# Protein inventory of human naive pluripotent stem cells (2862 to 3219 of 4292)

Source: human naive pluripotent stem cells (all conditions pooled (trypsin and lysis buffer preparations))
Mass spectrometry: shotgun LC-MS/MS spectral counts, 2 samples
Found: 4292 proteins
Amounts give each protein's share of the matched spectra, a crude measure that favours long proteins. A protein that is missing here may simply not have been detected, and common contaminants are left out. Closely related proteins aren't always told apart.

rank	gene	abundance (ppm)	seen in
2862	CLK1	68	2/2
2863	RTCA	68	2/2
2864	BET1	68	2/2
2865	NEDD4	68	2/2
2866	ZZEF1	68	2/2
2867	SEC24A	68	2/2
2868	RTF2	68	2/2
2869	FXR2	68	2/2
2870	SHC1	68	2/2
2871	RIDA	68	2/2
2872	CALB1	68	2/2
2873	RRAD	68	2/2
2874	NUCB2	68	2/2
2875	MAD2L1	68	2/2
2876	STRIP1	68	2/2
2877	PARVA	68	2/2
2878	EPCAM	68	2/2
2879	PTK2	68	2/2
2880	MSMO1	68	2/2
2881	SUZ12	68	2/2
2882	MRPL28	67	2/2
2883	ATP6V1F	67	2/2
2884	GPNMB	67	2/2
2885	FKBP5	67	2/2
2886	MRPL3	67	2/2
2887	PDCL	67	2/2
2888	GOSR1	67	2/2
2889	DLGAP4	67	2/2
2890	TXNL4A	67	2/2
2891	SLCO4C1	67	2/2
2892	THOC7	67	2/2
2893	CNOT11	67	2/2
2894	PNPLA6	67	2/2
2895	ATP5MK	67	2/2
2896	FKBP9	67	2/2
2897	GPX4	67	2/2
2898	SLU7	67	2/2
2899	DDRGK1	67	2/2
2900	MMAB	67	2/2
2901	HAUS7	67	2/2
2902	DNAJC19	67	2/2
2903	GPRC5B	67	2/2
2904	ABCA1	67	2/2
2905	TRNT1	67	2/2
2906	MRPL43	67	2/2
2907	MAGT1	67	2/2
2908	NR2C2AP	67	2/2
2909	FLII	67	2/2
2910	EXOSC8	67	2/2
2911	PEX14	67	2/2
2912	ATPAF1	67	2/2
2913	NDUFS4	67	2/2
2914	PAK1IP1	67	2/2
2915	SPARC	67	2/2
2916	MAGEB1	67	2/2
2917	MIA2	67	2/2
2918	CCDC43	67	2/2
2919	AP1M1	67	2/2
2920	YTHDC2	67	2/2
2921	GPCPD1	67	2/2
2922	TAF6	67	2/2
2923	SH3GLB1	67	2/2
2924	ARHGEF2	67	2/2
2925	PIH1D1	67	2/2
2926	GCNT1	67	2/2
2927	DPF2	67	2/2
2928	RELCH	67	2/2
2929	NDUFA13	67	2/2
2930	USP36	67	2/2
2931	ANKFY1	67	2/2
2932	PARD3	67	2/2
2933	NDUFA12	67	2/2
2934	CINP	67	2/2
2935	WDFY1	67	2/2
2936	ATP5MG	67	2/2
2937	UBR2	67	2/2
2938	TFCP2L1	67	2/2
2939	CTSV	67	2/2
2940	DNAJC13	67	2/2
2941	WDR62	67	2/2
2942	POLR2G	67	2/2
2943	RAB21	67	2/2
2944	KIF2A	67	2/2
2945	NDRG3	67	2/2
2946	AP3M1	67	2/2
2947	HMGN2	66	1/2
2948	B2M	65	2/2
2949	GSK3A	65	2/2
2950	TP53BP2	65	2/2
2951	PTBP2	65	2/2
2952	KDM5B	65	2/2
2953	DECR1	65	2/2
2954	MRPL48	65	2/2
2955	GSTM5	65	2/2
2956	MRPL17	65	2/2
2957	ORMDL1	65	2/2
2958	HEXIM1	65	2/2
2959	MRPL13	65	2/2
2960	TMEM214	65	2/2
2961	MGME1	65	2/2
2962	PPIL2	65	2/2
2963	MCM3AP	65	2/2
2964	NDC80	65	2/2
2965	EIF4G3	65	2/2
2966	TARS2	65	2/2
2967	FAM98A	65	2/2
2968	ERLIN2	65	2/2
2969	DUSP3	65	2/2
2970	IDH2	65	2/2
2971	CHAF1B	65	2/2
2972	FNDC3B	65	2/2
2973	SUMF2	65	2/2
2974	MICAL1	65	2/2
2975	MRPL24	65	2/2
2976	ZNF687	65	2/2
2977	COA7	65	2/2
2978	CANT1	65	2/2
2979	DHTKD1	65	2/2
2980	VPS26B	65	2/2
2981	PTMS	64	2/2
2982	ACTBL2	64	2/2
2983	NCOR1	63	2/2
2984	BUB1	63	2/2
2985	GSTM2	63	2/2
2986	NOP9	63	2/2
2987	RDH13	63	2/2
2988	CCDC51	63	2/2
2989	SLC25A24	63	2/2
2990	KNTC1	63	2/2
2991	ILK	62	2/2
2992	MRPS14	62	2/2
2993	ERBIN	62	2/2
2994	PAXIP1	62	2/2
2995	PSAP	62	2/2
2996	LYN	62	2/2
2997	BNIP1	62	2/2
2998	NUDT4	62	2/2
2999	GK	61	1/2
3000	CSRP2	61	1/2
3001	DNM3	61	1/2
3002	SRA1	61	2/2
3003	PSME3IP1	61	2/2
3004	EXOC2	61	2/2
3005	METTL14	61	2/2
3006	WDR47	61	2/2
3007	ATP6V1G1	61	2/2
3008	ACTR5	61	2/2
3009	PPP1R11	61	2/2
3010	PRCP	61	2/2
3011	PUS3	61	2/2
3012	SLC25A16	61	2/2
3013	EPHX1	61	2/2
3014	SOX15	61	2/2
3015	PANK2	61	2/2
3016	MCAT	61	2/2
3017	WASL	61	2/2
3018	RIOK1	61	2/2
3019	RMDN3	61	2/2
3020	KIAA1143	61	2/2
3021	ALKBH5	61	2/2
3022	EIF2B1	61	2/2
3023	MAP2K1	61	2/2
3024	PPP2R5E	61	2/2
3025	SMAP1	61	2/2
3026	ZMYM4	61	2/2
3027	UBL5	61	2/2
3028	TYMS	61	2/2
3029	TOMM6	61	2/2
3030	PINX1	61	2/2
3031	VAMP8	61	2/2
3032	EBP	61	2/2
3033	CRYZ	61	2/2
3034	MOCS3	61	2/2
3035	TRIM25	61	2/2
3036	ATP6V1D	61	2/2
3037	OXA1L	61	2/2
3038	XIAP	61	2/2
3039	UFM1	61	2/2
3040	DERA	61	2/2
3041	CAMSAP1	61	2/2
3042	MIS18BP1	61	2/2
3043	JADE2	61	2/2
3044	C12orf57	59	2/2
3045	SKA1	59	2/2
3046	NDUFAF2	59	2/2
3047	NT5C	59	2/2
3048	CDKN2AIPNL	59	2/2
3049	GEMIN6	59	2/2
3050	PRRC1	59	2/2
3051	ELP3	59	2/2
3052	MRPL57	59	2/2
3053	PTAR1	59	2/2
3054	METTL1	59	2/2
3055	PPP6C	59	2/2
3056	RNF113A	59	2/2
3057	NCK2	59	2/2
3058	TPRKB	59	2/2
3059	GIGYF1	59	2/2
3060	GCLC	59	2/2
3061	PTP4A1	59	2/2
3062	PEX5	59	2/2
3063	SEL1L	59	2/2
3064	WDR4	59	2/2
3065	MRPL52	59	2/2
3066	HARS2	59	2/2
3067	CUTC	59	2/2
3068	COX7A2	59	2/2
3069	MRPL19	59	2/2
3070	NDUFA9	59	2/2
3071	SUDS3	59	2/2
3072	ARL6IP1	59	2/2
3073	MLF2	59	2/2
3074	NEDD8	59	2/2
3075	THUMPD3	59	2/2
3076	MED24	59	2/2
3077	WDR26	59	2/2
3078	KIAA2013	59	2/2
3079	AUP1	59	2/2
3080	PPP3CB/PPP3CA	59	2/2
3081	PHKG2	59	2/2
3082	TST	59	2/2
3083	LDLR	59	2/2
3084	SNAP29	59	2/2
3085	MTX3	59	2/2
3086	ARHGAP21	59	2/2
3087	XPNPEP1	59	2/2
3088	MOV10	59	2/2
3089	ARHGAP8	59	2/2
3090	PHF6	59	2/2
3091	POLR2I	59	2/2
3092	FLCN	59	2/2
3093	CREBBP	59	2/2
3094	NDUFS6	59	2/2
3095	COQ9	59	2/2
3096	ZFC3H1	59	2/2
3097	WNK1	59	2/2
3098	POLR2D	59	2/2
3099	GPX8	59	2/2
3100	SMPDL3A	59	2/2
3101	PTGFRN	57	2/2
3102	DDX49	57	2/2
3103	UTP25	57	2/2
3104	RAPH1	57	2/2
3105	DGLUCY	57	2/2
3106	PAXX	57	2/2
3107	COLGALT1	57	2/2
3108	HMCES	57	2/2
3109	EXOC1	57	2/2
3110	AHNAK2	57	2/2
3111	MRPL41	57	2/2
3112	DHX57	57	2/2
3113	GTPBP10	57	2/2
3114	POLA2	57	2/2
3115	CORO7	57	2/2
3116	PLS1	57	2/2
3117	PQBP1	57	2/2
3118	TARBP2	57	2/2
3119	GLA	57	2/2
3120	POLR3D	57	2/2
3121	NIPSNAP2	57	2/2
3122	CYB5A	57	2/2
3123	ARHGEF1	57	2/2
3124	H1-0	57	2/2
3125	UQCC2	57	2/2
3126	ATG13	57	2/2
3127	L2HGDH	57	2/2
3128	ACSS2	57	2/2
3129	CASK	57	2/2
3130	IRF6	57	2/2
3131	PCID2	57	2/2
3132	KAT8	57	2/2
3133	MTF2	57	2/2
3134	EIPR1	57	2/2
3135	THAP4	57	2/2
3136	UBL7	57	2/2
3137	MYADM	57	2/2
3138	SETDB1	57	2/2
3139	NMT2	57	2/2
3140	ARPP19	57	2/2
3141	ATP6V0A2	57	2/2
3142	RIMOC1	57	2/2
3143	TOM1	57	2/2
3144	FMNL2	57	2/2
3145	GATB	57	2/2
3146	TRIM27	57	2/2
3147	DDX50	57	2/2
3148	AAMDC	57	2/2
3149	NOP10	57	2/2
3150	C19orf25	57	2/2
3151	MRPS16	57	2/2
3152	LGALSL	57	2/2
3153	CC2D1A	57	2/2
3154	AMBRA1	57	2/2
3155	SOX2	57	1/2
3156	ENSEMBL:ENSBTAP00000024146	57	1/2
3157	SNRPGP15	57	1/2
3158	ZFPL1	55	2/2
3159	LENG8	55	2/2
3160	PLA2G15	55	2/2
3161	ANKLE2	55	2/2
3162	EFL1	55	2/2
3163	SRFBP1	55	2/2
3164	TASOR2	55	2/2
3165	LAMTOR2	55	2/2
3166	MECP2	55	2/2
3167	GSK3B	55	2/2
3168	ISG20L2	55	2/2
3169	CEP85	55	2/2
3170	PLOD3	55	2/2
3171	PRC1	55	2/2
3172	POLRMT	55	2/2
3173	ANK2	55	2/2
3174	CEP43	55	2/2
3175	TOE1	55	2/2
3176	QNG1	55	2/2
3177	ERVK3-1	55	2/2
3178	MICB	53	2/2
3179	YY1AP1	53	2/2
3180	DNAJC5	53	2/2
3181	NSMAF	53	2/2
3182	LSM5	53	2/2
3183	CNPY3	53	2/2
3184	PPM1F	53	2/2
3185	RAD54L2	53	2/2
3186	GINS2	53	2/2
3187	COX6C	53	2/2
3188	TUT7	53	2/2
3189	KYAT3	53	2/2
3190	SLC37A4	53	2/2
3191	C1orf174	53	2/2
3192	RBPMS	53	2/2
3193	JAM3	53	2/2
3194	EXOSC5	53	2/2
3195	EXOSC6	53	2/2
3196	MED4	51	2/2
3197	VAMP3	51	2/2
3198	VPS37B	51	2/2
3199	EMC7	51	2/2
3200	THYN1	51	2/2
3201	CLSPN	51	2/2
3202	EIF2AK4	51	2/2
3203	CNP	51	2/2
3204	VPS33B	51	2/2
3205	CPNE1	51	2/2
3206	CUL5	51	2/2
3207	BHMT	51	2/2
3208	ZNF486	51	2/2
3209	NSMCE2	51	2/2
3210	HSPA12B	51	2/2
3211	FN3KRP	51	2/2
3212	CORO1B	51	2/2
3213	UPF3B	51	2/2
3214	TRIM56	51	2/2
3215	RBM42	51	2/2
3216	AARSD1	51	2/2
3217	CHMP4A	51	2/2
3218	NDUFAF3	51	2/2
3219	RANBP6	51	2/2